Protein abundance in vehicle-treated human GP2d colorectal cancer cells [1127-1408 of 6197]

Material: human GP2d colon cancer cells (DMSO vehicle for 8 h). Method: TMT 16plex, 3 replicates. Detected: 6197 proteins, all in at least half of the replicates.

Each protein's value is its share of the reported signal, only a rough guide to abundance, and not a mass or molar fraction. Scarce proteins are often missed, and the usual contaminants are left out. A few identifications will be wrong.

STT3A: 230 ppm; PTPN11: 230 ppm; GAK: 230 ppm; SEPTIN2: 230 ppm; YES1: 230 ppm; ZC3H18: 230 ppm; EIF2AK2: 230 ppm; RPL18: 230 ppm.
PDXK: 230 ppm; PKN2: 220 ppm; TRIP11: 220 ppm; FARSB: 220 ppm; PFDN2: 220 ppm; SLC27A4: 220 ppm; PPP2R2A: 220 ppm; CD46: 220 ppm.
SCFD1: 220 ppm; TMX1: 220 ppm; ESYT2: 220 ppm; NCAPG: 220 ppm; MAP2K3: 220 ppm; IPO9: 220 ppm; GTF3C1: 220 ppm; SULT1A4/SULT1A3: 220 ppm.
METAP1: 220 ppm; ME1: 220 ppm; LMAN1: 220 ppm; ZC3H15: 220 ppm; CDC27: 220 ppm; KYAT3: 220 ppm; ZZEF1: 220 ppm; MRPL1: 220 ppm.
ACSL1: 220 ppm; ERC1: 220 ppm; PCK2: 220 ppm; NOL6: 220 ppm; BRIX1: 220 ppm; ZCCHC8: 220 ppm; CDC42: 220 ppm; NSFL1C: 220 ppm.
HEPH: 220 ppm; UBE2N/UBE2NL: 220 ppm; MCTS1: 220 ppm; BDH1: 220 ppm; ARPC5: 220 ppm; SPR: 220 ppm; CHP1: 220 ppm; TOMM34: 220 ppm.
ERLIN2: 220 ppm; NUDCD1: 220 ppm; GLG1: 220 ppm; KIF4A: 220 ppm; ANP32A: 220 ppm; EHHADH: 220 ppm; COX5A: 220 ppm; UCHL5: 220 ppm.
MYO5C: 220 ppm; GET3: 220 ppm; SEC24C: 220 ppm; ZNF598: 220 ppm; MOV10: 210 ppm; CYP51A1: 210 ppm; SPCS2: 210 ppm; SUPV3L1: 210 ppm.
HMOX2: 210 ppm; STAG1: 210 ppm; CNN3: 210 ppm; HM13: 210 ppm; TRRAP: 210 ppm; PMM2: 210 ppm; CTSD: 210 ppm; HSPA14: 210 ppm.
WDR43: 210 ppm; NUP88: 210 ppm; GRHPR: 210 ppm; WDHD1: 210 ppm; NOL11: 210 ppm; ACSS2: 210 ppm; SBDS: 210 ppm; PARN: 210 ppm.
INTS1: 210 ppm; ARID1A: 210 ppm; SNW1: 210 ppm; FARSA: 210 ppm; TBCD: 210 ppm; CMBL: 210 ppm; SCARB2: 210 ppm; UBE3A: 210 ppm.
HIBCH: 210 ppm; PCYT2: 210 ppm; MYCBP: 210 ppm; DNAJC11: 210 ppm; SUB1: 210 ppm; NIP7: 210 ppm; SNX1: 210 ppm; NFKB1: 210 ppm.
MISP: 210 ppm; ABCC1: 210 ppm; IGF2R: 210 ppm; EBNA1BP2: 210 ppm; YME1L1: 210 ppm; NDUFS2: 210 ppm; SH3KBP1: 210 ppm; S100A6: 210 ppm.
ABCF3: 210 ppm; CAMK2D: 210 ppm; SNRPD2: 210 ppm; TBC1D4: 210 ppm; BUB3: 210 ppm; SEPTIN11: 210 ppm; CRK: 210 ppm; MRPS22: 210 ppm.
STT3B: 210 ppm; ANP32E: 210 ppm; CLTA: 210 ppm; NUTF2: 210 ppm; TNKS1BP1: 210 ppm; GYG1: 210 ppm; DNAJB11: 210 ppm; STAT3: 210 ppm.
MAP7: 210 ppm; UTP15: 210 ppm; CSTF2: 210 ppm; WDR75: 210 ppm; UBE2V2: 210 ppm; LARP4: 210 ppm; TTC1: 210 ppm; RPS27: 210 ppm.
AP1G1: 200 ppm; IK: 200 ppm; RAB2A/RAB2B: 200 ppm; CHD1: 200 ppm; TXNDC12: 200 ppm; EIF6: 200 ppm; EPHB2: 200 ppm; RETSAT: 200 ppm.
HSD17B11: 200 ppm; EPS8L2: 200 ppm; SIN3A: 200 ppm; ADRM1: 200 ppm; NOP16: 200 ppm; TBC1D15: 200 ppm; HDHD5: 200 ppm; ESF1: 200 ppm.
CDC42BPB: 200 ppm; NAE1: 200 ppm; SAFB2: 200 ppm; WDR36: 200 ppm; KPNA2: 200 ppm; DHX38: 200 ppm; EWSR1: 200 ppm; GLRX3: 200 ppm.
SHMT1: 200 ppm; HOOK1: 200 ppm; CHMP2B: 200 ppm; CSK: 200 ppm; TES: 200 ppm; ATAD2: 200 ppm; PGAM5: 200 ppm; UQCRFS1/UQCRFS1P1: 200 ppm.
EIF4E: 200 ppm; ACSL4: 200 ppm; MRPS27: 200 ppm; RDX: 200 ppm; RPL36A: 200 ppm; EIF2D: 200 ppm; REXO2: 200 ppm; NQO2: 200 ppm.
RNMT: 200 ppm; GOLGA4: 200 ppm; RRP1: 200 ppm; ETFB: 200 ppm; PWP2: 200 ppm; SAP18: 200 ppm; ABCB1: 200 ppm; H1-10: 200 ppm.
SLC25A5: 200 ppm; DNAJC13: 200 ppm; CPOX: 200 ppm; NOL10: 200 ppm; PPCS: 200 ppm; FEN1: 200 ppm; PAFAH1B1: 200 ppm; ACSF2: 200 ppm.
ECH1: 200 ppm; CAMSAP3: 200 ppm; NCEH1: 200 ppm; GNAI3: 200 ppm; ATP6V1C1: 200 ppm; KLC1: 200 ppm; CLINT1: 200 ppm; ALDOC: 200 ppm.
NCAPH: 200 ppm; PRPF31: 200 ppm; AKAP1: 200 ppm; FKBP1A: 200 ppm; STXBP2: 200 ppm; UTP18: 200 ppm; FAT1: 200 ppm; SPTLC2: 200 ppm.
KDM3B: 200 ppm; DYNC1LI1: 190 ppm; CYCS: 190 ppm; AK1: 190 ppm; WASHC5: 190 ppm; EPHX2: 190 ppm; EMD: 190 ppm; HMGB3: 190 ppm.
ARFGEF2: 190 ppm; TNPO3: 190 ppm; TMEM43: 190 ppm; PPIL4: 190 ppm; USP8: 190 ppm; SEC23A: 190 ppm; CERT1: 190 ppm; COPS4: 190 ppm.
GTF2F2: 190 ppm; RPL27: 190 ppm; CNN2: 190 ppm; SRPRA: 190 ppm; PRXL2A: 190 ppm; NUDT5: 190 ppm; RPS14: 190 ppm; TUBB6: 190 ppm.
GPKOW: 190 ppm; MRPS5: 190 ppm; SUCLG1: 190 ppm; RFC1: 190 ppm; TECR: 190 ppm; NPLOC4: 190 ppm; GBF1: 190 ppm; MMUT: 190 ppm.
VPS4A: 190 ppm; SEC22B: 190 ppm; CYRIB: 190 ppm; DIP2B: 190 ppm; HAAO: 190 ppm; RBM10: 190 ppm; AFAP1: 190 ppm; GSS: 190 ppm.
MED23: 190 ppm; RNF20: 190 ppm; TOR1AIP1: 190 ppm; RANBP3: 190 ppm; RAB35: 190 ppm; SEC16A: 190 ppm; ETHE1: 190 ppm; NXF1: 190 ppm.
ELOB: 190 ppm; YTHDC2: 190 ppm; ABHD10: 190 ppm; RAVER1: 190 ppm; PBRM1: 190 ppm; HACD3: 190 ppm; DBT: 190 ppm; TOMM40: 190 ppm.
RPL36: 190 ppm; YTHDF3: 190 ppm; RPL28: 190 ppm; NDUFV3: 190 ppm; RBM34: 190 ppm; NIPSNAP1: 190 ppm; COPE: 190 ppm; DENND4C: 190 ppm.
POLE: 190 ppm; AIMP2: 190 ppm; GPHN: 190 ppm; VASP: 190 ppm; PCNP: 180 ppm; LPCAT1: 180 ppm; DCUN1D1: 180 ppm; ADSL: 180 ppm.
EHD4: 180 ppm; THUMPD3: 180 ppm; ASCC3: 180 ppm; NDUFA9: 180 ppm; ARFIP1: 180 ppm; URB1: 180 ppm; LAMB1: 180 ppm; GTF2F1: 180 ppm.
TSG101: 180 ppm; ADNP: 180 ppm.